**CD93 – CD93 molecule, Sus scrofa [F1SAT8]**

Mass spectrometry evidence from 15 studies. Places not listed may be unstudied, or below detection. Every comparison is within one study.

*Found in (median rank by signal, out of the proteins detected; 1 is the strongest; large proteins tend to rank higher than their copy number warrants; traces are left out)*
  lung  rank 570 of 4600 (1 study)
  blood plasma  rank 320 of 1000 (1 study)
  blood serum  rank 180 of 320 (1 study)
  lung  rank 1000 of 4200 (2 studies, 940 to 1100)
  lung lower lobe  rank 1100 of 3200 (1 study)
  lung upper lobe  rank 1000 of 2900 (1 study)
  longissimus dorsi muscle  rank 1300 of 5100 (1 study)
  right atrium  rank 1600 of 5200 (1 study)
  right ventricle  rank 1600 of 5000 (1 study)
  left ventricle  rank 1700 of 5000 (1 study)
  left atrium  rank 1900 of 5200 (1 study)
  heart  rank 1400 of 2400 (1 study)
  endometrium  rank 2200 of 5100 (1 study)
  liver  rank 2600 of 5600 (1 study)
  skeletal muscle  rank 2000 of 3000 (1 study)
  pancreas  rank 3700 of 6500 (2 studies, 3300 to 4000)

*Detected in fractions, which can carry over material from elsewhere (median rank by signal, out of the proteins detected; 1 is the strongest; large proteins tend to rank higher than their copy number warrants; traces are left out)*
  blood plasma, depleted of abundant proteins  rank 250 of 1100 (1 study)

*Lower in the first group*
  longissimus dorsi muscle of large-body Lijiang pigs | 6 months vs 0 months old, large-body Lijiang pigs | 1.8× (n=3)
  longissimus dorsi muscle of small-body Lijiang pigs | 6 months vs 0 months old, small-body Lijiang pigs | 1.7× (n=3)